== Zea mays LOC100285173 50S ribosomal protein L11 ==

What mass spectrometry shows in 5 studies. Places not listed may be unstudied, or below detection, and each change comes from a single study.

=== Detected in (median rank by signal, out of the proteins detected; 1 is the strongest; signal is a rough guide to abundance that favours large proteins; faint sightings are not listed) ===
leaf (Zea mays with Bipolaris maydis) [#100 of 680 (1 study)]
leaf [#810 of 1500 (3 studies, 220 to 830)]

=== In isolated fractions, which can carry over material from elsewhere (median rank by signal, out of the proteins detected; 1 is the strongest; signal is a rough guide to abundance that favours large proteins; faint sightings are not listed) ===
leaf, depleted of abundant proteins [#330 of 2100 (1 study)]

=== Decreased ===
low nitrogen (10% N) vs high nitrogen (100% N) — leaves of popcorn inbred line P2 (high nitrogen use efficiency) at V6 stage — 2x (n=3)
low nitrogen (10% N) vs high nitrogen (100% N) — leaves of popcorn inbred line L80 (low nitrogen use efficiency) at V6 stage — 1.8x (n=3)
drought (10 days) vs well-watered, in inbred B73 — RuBisCO-depleted leaf extracts of maize inbred B73 — 2.2x (n=3)
PEG osmotic stress vs control in sensitive line — leaves of popcorn maize seedlings of the osmotic-sensitive inbred line 1877-3 — 6x (n=3)